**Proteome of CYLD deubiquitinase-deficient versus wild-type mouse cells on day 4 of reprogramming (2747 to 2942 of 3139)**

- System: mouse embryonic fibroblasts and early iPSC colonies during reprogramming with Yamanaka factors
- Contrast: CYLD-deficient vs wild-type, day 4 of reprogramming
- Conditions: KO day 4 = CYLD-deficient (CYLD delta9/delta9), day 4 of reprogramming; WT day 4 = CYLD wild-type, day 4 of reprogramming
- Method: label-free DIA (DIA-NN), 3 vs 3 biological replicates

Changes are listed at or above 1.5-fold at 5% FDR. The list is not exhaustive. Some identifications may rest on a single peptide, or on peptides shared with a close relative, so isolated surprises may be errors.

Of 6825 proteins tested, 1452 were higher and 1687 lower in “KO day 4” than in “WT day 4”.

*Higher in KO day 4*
- Chaf1a Chromatin assembly factor 1 subunit A | 1.5×, 3/3 agree
- Nup42 Nucleoporin NUP42 | 1.5×, 3/3 agree
- Mrm3 rRNA methyltransferase 3, mitochondrial | 1.5×, 3/3 agree
- Vcam1 Vascular cell adhesion protein 1 | 1.5×, 3/3 agree
- Rhbdf1 Inactive rhomboid protein 1 | 1.5×, 3/3 agree
- Pdha1 Pyruvate dehydrogenase E1 component subunit alpha, somatic form, mitochondrial | 1.5×, 3/3 agree
- Supv3l1 ATP-dependent RNA helicase SUPV3L1, mitochondrial | 1.5×, 3/3 agree
- Rere Arginine-glutamic acid dipeptide repeats protein | 1.5×, 3/3 agree
- Aqr RNA helicase aquarius | 1.5×, 3/3 agree
- Man1a1 Mannosyl-oligosaccharide 1,2-alpha-mannosidase IA | 1.5×, 3/3 agree
- Mpp7 MAGUK p55 subfamily member 7 | 1.5×, 3/3 agree
- Fam162a Protein FAM162A | 1.5×, 3/3 agree
- Timm8a1 Mitochondrial import inner membrane translocase subunit Tim8 A | 1.5×, 3/3 agree
- Slc29a1 Equilibrative nucleoside transporter 1 | 1.5×, 3/3 agree
- Baz2a Bromodomain adjacent to zinc finger domain protein 2A | 1.5×, 3/3 agree
- Tmed5 Transmembrane emp24 domain-containing protein 5 | 1.5×, 3/3 agree
- Slc25a4/Slc25a5 ADP/ATP translocase 1 | 1.5×, 3/3 agree
- Cst3 Cystatin-C | 1.5×, 3/3 agree
- Dnajc1 DnaJ homolog subfamily C member 1 | 1.5×, 3/3 agree
- Emc4 ER membrane protein complex subunit 4 | 1.5×, 3/3 agree
- Mrps25 Small ribosomal subunit protein mS25 | 1.5×, 3/3 agree
- Agpat2 1-acyl-sn-glycerol-3-phosphate acyltransferase beta | 1.5×, 3/3 agree
- Saraf Store-operated calcium entry-associated regulatory factor | 1.5×, 3/3 agree
- Acad8 Isobutyryl-CoA dehydrogenase, mitochondrial | 1.5×, 3/3 agree
- Abcb1b ATP-dependent translocase ABCB1 | 1.5×, 3/3 agree
- Utp14b U3 small nucleolar RNA-associated protein 14 homolog B | 1.5×, 3/3 agree
- Uqcc1 Ubiquinol-cytochrome c reductase complex assembly factor 1 | 1.5×, 3/3 agree
- Tcof1 Treacle protein | 1.5×, 3/3 agree
- Tmem160 Transmembrane protein 160 | 1.5×, 3/3 agree
- Orc4 Origin recognition complex subunit 4 | 1.5×, 3/3 agree
- Kat7 Histone acetyltransferase KAT7 | 1.5×, 3/3 agree
- Rab33b Ras-related protein Rab-33B | 1.5×, 3/3 agree
- Sdcbp Syntenin-1 | 1.5×, 3/3 agree
- Nipa1 Magnesium transporter NIPA1 | 1.5×, 3/3 agree
- Sdha Succinate dehydrogenase [ubiquinone] flavoprotein subunit, mitochondrial | 1.5×, 3/3 agree
- Macroh2a1 Core histone macro-H2A.1 | 1.5×, 3/3 agree
- Supt20h Transcription factor SPT20 homolog | 1.5×, 3/3 agree
- Ep400 E1A-binding protein p400 | 1.5×, 3/3 agree
- Pdss1 All trans-polyprenyl-diphosphate synthase PDSS1 | 1.5×, 3/3 agree
- Mettl15 12S rRNA N(4)-cytidine methyltransferase METTL15 | 1.5×, 3/3 agree
- Kdm1a Lysine-specific histone demethylase 1A | 1.5×, 3/3 agree
- Cbx5 Chromobox protein homolog 5 | 1.5×, 3/3 agree
- Pnpla8 Calcium-independent phospholipase A2-gamma | 1.5×, 3/3 agree
- Alas1 5-aminolevulinate synthase, non-specific, mitochondrial | 1.5×, 3/3 agree
- St3gal1 CMP-N-acetylneuraminate-beta-galactosamide-alpha-2,3-sialyltransferase 1 | 1.5×, 3/3 agree
- Brd1 Bromodomain-containing protein 1 | 1.5×, 3/3 agree
- Gtf3c4 General transcription factor 3C polypeptide 4 | 1.5×, 3/3 agree
- Trap1 Heat shock protein 75 kDa, mitochondrial | 1.5×, 3/3 agree
- Ndufv3 NADH dehydrogenase [ubiquinone] flavoprotein 3, mitochondrial | 1.5×, 3/3 agree
- Tfip11 Tuftelin-interacting protein 11 | 1.5×, 3/3 agree
- Rbmx RNA-binding motif protein, X chromosome | 1.5×, 3/3 agree
- Plxdc2 Plexin domain-containing protein 2 | 1.5×, 3/3 agree
- Ice1 Little elongation complex subunit 1 | 1.5×, 3/3 agree
- Nip7 60S ribosome subunit biogenesis protein NIP7 homolog | 1.5×, 3/3 agree
- Metap1d Methionine aminopeptidase 1D, mitochondrial | 1.5×, 3/3 agree
- Tmed7 Transmembrane p24-trafficking protein 7 | 1.5×, 3/3 agree
- Galnt4 Polypeptide N-acetylgalactosaminyltransferase 4 | 1.5×, 3/3 agree
- Ylpm1 YLP motif-containing protein 1 | 1.5×, 3/3 agree
- Terf1 Telomeric repeat-binding factor 1 | 1.5×, 3/3 agree
- Nomo1 BOS complex subunit NOMO1 | 1.5×, 3/3 agree
- Nono Non-POU domain-containing octamer-binding protein | 1.5×, 3/3 agree
- Slc25a3 Solute carrier family 25 member 3 | 1.5×, 3/3 agree
- Llph Protein LLP homolog | 1.5×, 3/3 agree
- Vma12 Vacuolar ATPase assembly protein VMA12 | 1.5×, 3/3 agree
- Tmx3 Protein disulfide-isomerase TMX3 | 1.5×, 3/3 agree
- Ephb2 Ephrin type-B receptor 2 | 1.5×, 3/3 agree
- Nop9 Nucleolar protein 9 | 1.5×, 3/3 agree
- Rnasek Ribonuclease kappa | 1.5×, 3/3 agree
- Mogs Mannosyl-oligosaccharide glucosidase | 1.5×, 3/3 agree
- Zc3hc1 Zinc finger C3HC-type protein 1 | 1.5×, 3/3 agree
- Pycr2/Pycr1 Pyrroline-5-carboxylate reductase 2 | 1.5×, 3/3 agree
- Pgam5 Serine/threonine-protein phosphatase PGAM5, mitochondrial | 1.5×, 3/3 agree
- Grsf1 G-rich sequence factor 1 | 1.5×, 3/3 agree
- Mmp14 Matrix metalloproteinase-14 | 1.5×, 3/3 agree
- Polr1h DNA-directed RNA polymerase I subunit RPA12 | 1.5×, 3/3 agree
- Cers5 Ceramide synthase 5 | 1.5×, 3/3 agree
- C1galt1c1 C1GALT1-specific chaperone 1 | 1.5×, 3/3 agree
- Aifm1 Apoptosis-inducing factor 1, mitochondrial | 1.5×, 3/3 agree
- Ror2 Tyrosine-protein kinase transmembrane receptor ROR2 | 1.5×, 3/3 agree
- Lrp1 Prolow-density lipoprotein receptor-related protein 1 | 1.5×, 3/3 agree
- Hacd3 Very-long-chain (3R)-3-hydroxyacyl-CoA dehydratase 3 | 1.5×, 3/3 agree
- Nup50 Nuclear pore complex protein Nup50 | 1.5×, 3/3 agree
- Cox15 Heme A synthase COX15 | 1.5×, 3/3 agree
- Nup98 Nuclear pore complex protein Nup98-Nup96 | 1.5×, 3/3 agree
- Gtf3c5 General transcription factor 3C polypeptide 5 | 1.5×, 3/3 agree
- Alg1 Chitobiosyldiphosphodolichol beta-mannosyltransferase | 1.5×, 3/3 agree
- Ttc17 Tetratricopeptide repeat protein 17 | 1.5×, 3/3 agree
- Pccb Propionyl-CoA carboxylase beta chain, mitochondrial | 1.5×, 3/3 agree
- Cpne8 Copine-8 | 1.5×, 3/3 agree
- Tmem9/Tmem9b Proton-transporting V-type ATPase complex assembly regulator TMEM9 | 1.5×, 3/3 agree
- Safb Scaffold attachment factor B1 | 1.5×, 3/3 agree
- Dnajc11 DnaJ homolog subfamily C member 11 | 1.5×, 3/3 agree
- Ddx31 ATP-dependent DNA helicase DDX31 | 1.5×, 3/3 agree
- Cnpy4 Protein canopy homolog 4 | 1.5×, 3/3 agree
- Nbas Neuroblastoma-amplified sequence | 1.5×, 3/3 agree
- Rtn4ip1 NAD(P)H oxidoreductase RTN4IP1, mitochondrial | 1.5×, 3/3 agree
- Cs Citrate synthase, mitochondrial | 1.5×, 3/3 agree
- Med27 Mediator of RNA polymerase II transcription subunit 27 | 1.5×, 3/3 agree

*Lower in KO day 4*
- Gapdh Glyceraldehyde-3-phosphate dehydrogenase | 1.6×, 3/3 agree
- Ube3a Ubiquitin-protein ligase E3A | 1.6×, 3/3 agree
- Aak1 AP2-associated protein kinase 1 | 1.6×, 3/3 agree
- Alx4/Prrx1/Shox2 Homeobox protein aristaless-like 4 | 1.6×, 3/3 agree
- Phf23 PHD finger protein 23 | 1.6×, 3/3 agree
- Ctdp1 RNA polymerase II subunit A C-terminal domain phosphatase | 1.6×, 3/3 agree
- Pcyt1a Choline-phosphate cytidylyltransferase A | 1.6×, 3/3 agree
- Dusp12 Dual specificity protein phosphatase 12 | 1.6×, 3/3 agree
- Ppp2r1a/Ppp2r1b Serine/threonine-protein phosphatase 2A 65 kDa regulatory subunit A alpha isoform | 1.6×, 3/3 agree
- Nt5c3b 7-methylguanosine phosphate-specific 5'-nucleotidase | 1.6×, 3/3 agree
- Fbxo3 F-box only protein 3 | 1.6×, 3/3 agree
- Ralgapa1 Ral GTPase-activating protein subunit alpha-1 | 1.6×, 3/3 agree
- Gspt1 Eukaryotic peptide chain release factor GTP-binding subunit ERF3A | 1.6×, 3/3 agree
- Pak2 Serine/threonine-protein kinase PAK 2 | 1.6×, 3/3 agree
- Cep85 Centrosomal protein of 85 kDa | 1.6×, 3/3 agree
- Khdc4 KH homology domain-containing protein 4 | 1.6×, 3/3 agree
- Ythdf2 YTH domain-containing family protein 2 | 1.6×, 3/3 agree
- Rsrc2 Arginine/serine-rich coiled-coil protein 2 | 1.6×, 3/3 agree
- Hectd4 HECT domain E3 ubiquitin protein ligase 4 | 1.6×, 3/3 agree
- Pus10 tRNA pseudouridine synthase Pus10 | 1.6×, 3/3 agree
- Rock1 Rho-associated protein kinase 1 | 1.6×, 3/3 agree
- Gapvd1 GTPase-activating protein and VPS9 domain-containing protein 1 | 1.6×, 3/3 agree
- Rchy1 RING finger and CHY zinc finger domain-containing protein 1 | 1.6×, 3/3 agree
- Wwp2 NEDD4-like E3 ubiquitin-protein ligase WWP2 | 1.6×, 3/3 agree
- Fsip2 Fibrous sheath-interacting protein 2 | 1.6×, 3/3 agree
- Fam104a Family with sequence similarity 104, member A | 1.6×, 3/3 agree
- Ppp4r1 Serine/threonine-protein phosphatase 4 regulatory subunit 1 | 1.6×, 3/3 agree
- Zfyve16 Zinc finger FYVE domain-containing protein 16 | 1.6×, 3/3 agree
- Bzw2 eIF5-mimic protein 1 | 1.6×, 3/3 agree
- Rnf41 E3 ubiquitin-protein ligase NRDP1 | 1.6×, 3/3 agree
- Col1a2 Collagen alpha-2(I) chain | 1.6×, 3/3 agree
- Tab2 TGF-beta-activated kinase 1 and MAP3K7-binding protein 2 | 1.6×, 3/3 agree
- Dnaaf10 Dynein axonemal assembly factor 10 | 1.6×, 3/3 agree
- Cluap1 Clusterin-associated protein 1 | 1.6×, 3/3 agree
- Fhip1b FHF complex subunit HOOK-interacting protein 1B | 1.6×, 3/3 agree
- Rps26 Small ribosomal subunit protein eS26 | 1.6×, 3/3 agree
- Ecpas Proteasome adapter and scaffold protein ECM29 | 1.6×, 3/3 agree
- Pfkp ATP-dependent 6-phosphofructokinase, platelet type | 1.6×, 3/3 agree
- Egln1 Egl nine homolog 1 | 1.6×, 3/3 agree
- Parp3 Protein mono-ADP-ribosyltransferase PARP3 | 1.6×, 3/3 agree
- Babam1 BRISC and BRCA1-A complex member 1 | 1.6×, 3/3 agree
- Drg1/Drg2 Developmentally-regulated GTP-binding protein 1 | 1.6×, 3/3 agree
- Blvrb Flavin reductase (NADPH) | 1.6×, 3/3 agree
- Rabl6 Rab-like protein 6 | 1.6×, 3/3 agree
- Fcsk L-fucose kinase | 1.6×, 3/3 agree
- Ubr7 Putative E3 ubiquitin-protein ligase UBR7 | 1.6×, 3/3 agree
- Uap1l1 UDP-N-acetylhexosamine pyrophosphorylase-like protein 1 | 1.6×, 3/3 agree
- Rps10 Small ribosomal subunit protein eS10 | 1.6×, 3/3 agree
- Prps1l1 ribose-phosphate diphosphokinase | 1.6×, 3/3 agree
- Arhgap5 Rho GTPase-activating protein 5 | 1.6×, 3/3 agree
- Ocrl Inositol polyphosphate 5-phosphatase OCRL | 1.6×, 3/3 agree
- Myo18a Unconventional myosin-XVIIIa | 1.6×, 3/3 agree
- Tiprl TIP41-like protein | 1.6×, 3/3 agree
- Ptk2 Focal adhesion kinase 1 | 1.6×, 3/3 agree
- RO60 RNA-binding protein Ro60 | 1.6×, 3/3 agree
- Vta1 Vacuolar protein sorting-associated protein VTA1 homolog | 1.6×, 3/3 agree
- Procr Endothelial protein C receptor | 1.6×, 3/3 agree
- Rpl36a Large ribosomal subunit protein eL42 | 1.6×, 3/3 agree
- Hip1r Huntingtin-interacting protein 1-related protein | 1.6×, 3/3 agree
- Gart Trifunctional purine biosynthetic protein adenosine-3 | 1.6×, 3/3 agree
- Tuft1 Tuftelin | 1.6×, 2/2 agree
- Eif4g3 Eukaryotic translation initiation factor 4 gamma 3 | 1.6×, 3/3 agree
- Iqgap1 Ras GTPase-activating-like protein IQGAP1 | 1.6×, 3/3 agree
- Ahnak2 AHNAK nucleoprotein 2 | 1.6×, 3/3 agree
- Kifbp KIF-binding protein | 1.6×, 3/3 agree
- Ica1 Islet cell autoantigen 1 | 1.6×, 3/3 agree
- Get4 Golgi to ER traffic protein 4 homolog | 1.6×, 3/3 agree
- Nt5c3a Cytosolic 5'-nucleotidase 3A | 1.6×, 3/3 agree
- Iqsec1 IQ motif and SEC7 domain-containing protein 1 | 1.6×, 3/3 agree
- Morc3 MORC family CW-type zinc finger protein 3 | 1.6×, 3/3 agree
- Gpx1 Glutathione peroxidase 1 | 1.6×, 3/3 agree
- Akr1b8 Aldose reductase-related protein 2 | 1.6×, 3/3 agree
- Camsap1 Calmodulin-regulated spectrin-associated protein 1 | 1.6×, 3/3 agree
- Irf2bp2 Interferon regulatory factor 2-binding protein 2 | 1.6×, 3/3 agree
- Skic3 Superkiller complex protein 3 | 1.6×, 3/3 agree
- Kif5b Kinesin-1 heavy chain | 1.6×, 3/3 agree
- Gsk3a Glycogen synthase kinase-3 alpha | 1.6×, 3/3 agree
- Reps1 RalBP1-associated Eps domain-containing protein 1 | 1.6×, 3/3 agree
- Tfg TFG protein | 1.6×, 3/3 agree
- Dab2ip Disabled homolog 2-interacting protein | 1.6×, 3/3 agree
- Hsph1 Heat shock protein 105 kDa | 1.6×, 3/3 agree
- Farsb Phenylalanine--tRNA ligase beta subunit | 1.6×, 3/3 agree
- Pfkfb4 6-phosphofructo-2-kinase/fructose-2,6-bisphosphatase 4 | 1.6×, 2/2 agree
- Srpk2/Srpk1 SRSF protein kinase 2 | 1.6×, 3/3 agree
- Vps25 Vacuolar protein-sorting-associated protein 25 | 1.6×, 3/3 agree
- Rps12 Small ribosomal subunit protein eS12 | 1.6×, 3/3 agree
- Tsg101 Tumor susceptibility gene 101 protein | 1.6×, 3/3 agree
- Ythdf1/Ythdf3 YTH domain-containing family protein 1 | 1.6×, 3/3 agree
- Esrp2 Epithelial splicing regulatory protein 2 | 1.6×, 3/3 agree
- Septin9 Septin-9 | 1.6×, 3/3 agree
- Pdlim4 PDZ and LIM domain protein 4 | 1.6×, 2/2 agree
- Farsa Phenylalanine--tRNA ligase alpha subunit | 1.6×, 3/3 agree
- Homer3 Homer protein homolog 3 | 1.6×, 3/3 agree
- Dgka Diacylglycerol kinase alpha | 1.6×, 3/3 agree
- Cnot3 CCR4-NOT transcription complex subunit 3 | 1.6×, 3/3 agree
- Xrn1 5'-3' exoribonuclease 1 | 1.6×, 3/3 agree
- Ubr1 E3 ubiquitin-protein ligase UBR1 | 1.6×, 3/3 agree
- Carm1 Histone-arginine methyltransferase CARM1 | 1.6×, 3/3 agree